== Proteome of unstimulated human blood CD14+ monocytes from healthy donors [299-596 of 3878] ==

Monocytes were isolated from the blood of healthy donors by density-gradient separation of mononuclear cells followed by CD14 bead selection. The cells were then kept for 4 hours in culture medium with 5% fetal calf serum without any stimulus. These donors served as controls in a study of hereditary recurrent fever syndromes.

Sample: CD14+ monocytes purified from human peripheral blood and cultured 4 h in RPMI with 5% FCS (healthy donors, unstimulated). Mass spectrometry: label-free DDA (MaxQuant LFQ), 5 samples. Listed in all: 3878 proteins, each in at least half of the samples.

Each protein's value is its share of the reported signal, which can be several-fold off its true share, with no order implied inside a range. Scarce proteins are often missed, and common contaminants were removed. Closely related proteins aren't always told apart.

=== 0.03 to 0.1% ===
ACIN1; ALDH2; ARHGAP45; ARPC3; ARPC5; ATP6V1G1; BIN2; CASP1; CCT8; CDV3; CHMP4B; CNDP2; COMT; DDX39B; DIAPH1; ECH1; EPRS1; ETFA; EWSR1; FH; FUS; GNB1; HK3; HNRNPA0; HNRNPAB; HNRNPUL1; IL16.
IMMT; ITGAM; KPNB1; LGALS3; LMNB2; MATR3; MTDH; MVP; MYO1G; NHERF1; OSTF1; PPP2R1A; PRKDC; PSMA5; PSME1; PSME2; RPL13; RPLP2; RPS14; RPS18; RPS2; RPS21; RPS28; RPS4X; RTN4; SERBP1; SPTBN1.
SRP14; STX7; TMOD3; TPD52L2; TPR; UQCRC1; WARS1.

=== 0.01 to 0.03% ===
ACADVL; ACLY; AIF1; AKAP13; AKR1A1; ANP32E; ANXA4; ANXA7; APBB1IP; ARHGAP1.
ARHGAP4; ARHGEF1; ARPC4; ATG3; ATIC; ATP1A1; ATP5F1D; ATP5PO; ATP6V1E1; B2M.
BAX; BID; BLVRB; BTF3; C1QBP; CAPN1; CAPNS1; CAPZA2; CBR1; CCAR2.
CCT4; CCT5; CCT6A; CCT7; CD14; CD44; CLINT1; CNN2; COPA; CORO7.
COX6C; CPPED1; CSRP1; CTSB; CTSD; CTSS; CTSZ; CYRIB; DCTN1; DDX3X.
DDX46; DDX5; DEK; DOCK2; EHBP1L1; EIF1; EIF3D; EIF4A1; EIF4H; ERH.
ESD; ESYT1; ETFB; ETHE1; FBP1; FCN1; FERMT3; FES; FKBP15; FKBP3.
FKBP5; FLII; FNBP1; G6PD; GATD3; GCA; GIMAP4; GLOD4; GLRX; GNB2.
GSTK1; H2AC21; H2BC12/H2BC12L; HINT1; HK1; HLA-A; HLA-DRA; HLA-DRB1; HMGA1; HMGN1.
HNRNPDL; HNRNPH2; HNRNPH3; HNRNPR; HSPA4; HSPA6; HYOU1; IMPDH2; IQGAP2; KIF5B.
LAMTOR1; LUC7L2/FMC1; MAP4; MYO18A; NACA; NAGK; NANS; NAP1L4; NAPA; NAPRT.
NARS1; NASP; NCF4; NDUFS1; NNT; NSF; OGFR; OTUB1; PADI4; PAICS.
PCNA; PGM1; PGM2; PHGDH; PHPT1; PLEK; PLEKHO2; PPP1R18; PRDX3; PRDX6.
PREX1; PRKAR1A; PRKCD; PSMA2; PSMA6; PSMA7; PSMC2; PSMC3; PSMC4; PSMC5.
PSMC6; PTGES3; PTK2B; PYCARD; PYGL; RAB14; RAB1A; RAB1B/RAB1C; RAB44; RAD23B.
RAN; RANBP1; RANBP2; RBBP4; RBM14; RBM3; RNPEP; RPL10; RPL10A; RPL12.
RPL14; RPL15; RPL17; RPL18; RPL19; RPL24; RPL27A; RPL29; RPL3; RPL7A.
RPL8; RPS10/RPS10P5; RPS12; RPS20; RPS29; RPS7; RTCB; S100A10; S100A12; SAFB.
SARNP; SEC22B; SEPTIN2; SEPTIN7; SEPTIN9; SERPINA1; SERPINB8; SF1; SF3A1; SF3A3.
SF3B1; SH3KBP1; SLC25A5; SMARCC2; SMC1A; SMC3; SNRPD2; SNX2; SNX5; SNX6.
SQOR; SRRM2; SRSF10; SRSF2; SRSF6; SSB; STING1; STXBP2; SUMO2; SYK.
TAF15; TCP1; TES; THEMIS2; THRAP3; TPT1; TRA2B; TRIM28; TUBA4A; TYROBP.
U2AF2; UBE2L3; UBE2N; UGGT1; UQCRB; UQCRC2; USO1; USP5; VAPA; VARS1.
VAT1; WAS; WASF2; WASHC2C; WIPF1; XRCC5; YWHAQ.